ATP-dependent RNA helicase dbp2 (drh-1), Neurospora crassa [Q7SBC6]

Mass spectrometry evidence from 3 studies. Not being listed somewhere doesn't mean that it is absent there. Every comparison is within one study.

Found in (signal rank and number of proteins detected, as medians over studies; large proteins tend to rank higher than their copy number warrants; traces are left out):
* mycelium  rank 320 of 3600 (1 study)
* conidia  rank 380 of 3600 (1 study)
* cultured cells  rank 400 of 3200 (2 studies, 210 to 600)